**Bordetella pertussis UDP-N-acetylglucosamine 2-epimerase (bplD) [Q79H48]**

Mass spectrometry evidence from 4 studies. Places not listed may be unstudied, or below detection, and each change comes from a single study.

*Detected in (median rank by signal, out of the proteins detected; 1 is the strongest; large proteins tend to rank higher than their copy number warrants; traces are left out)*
- cultured cells  rank 660 of 1500 (3 studies, 570 to 920)

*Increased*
- 50 mM MgSO4 modulating conditions vs non-modulating conditions, in wild type — Bordetella pertussis Tohama I cells grown in Stainer-Scholte medium — 1.9x (n=5)

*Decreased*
- iron-depleted vs iron-replete medium, wild type — Bordetella pertussis Tohama I cultured in Steiner-Scholte medium — 2.1x (n=4)
- iron-depleted vs iron-replete medium, hfq mutant — Bordetella pertussis Tohama I cultured in Steiner-Scholte medium — 2.5x (n=4)